**FSCN1 (Fascin actin-bundling protein 1) in Canis lupus**

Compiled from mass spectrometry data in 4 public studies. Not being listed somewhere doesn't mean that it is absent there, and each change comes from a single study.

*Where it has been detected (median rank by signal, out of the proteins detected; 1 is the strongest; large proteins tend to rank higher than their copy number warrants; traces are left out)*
endothelial colony-forming cells	rank 240 of 7200 (1 study)
mammary tumor	rank 160 of 2000 (1 study)
SI-6 cells (Canis lupus familiaris with Influenza A virus)	rank 720 of 1300 (1 study)
MDCK cells (Canis lupus familiaris with Influenza A virus)	rank 890 of 1300 (1 study)

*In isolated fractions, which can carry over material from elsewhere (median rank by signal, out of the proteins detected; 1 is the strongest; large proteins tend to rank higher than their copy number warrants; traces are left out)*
dog uterine stromal cells, extracellular vesicles	rank 380 of 2200 (1 study)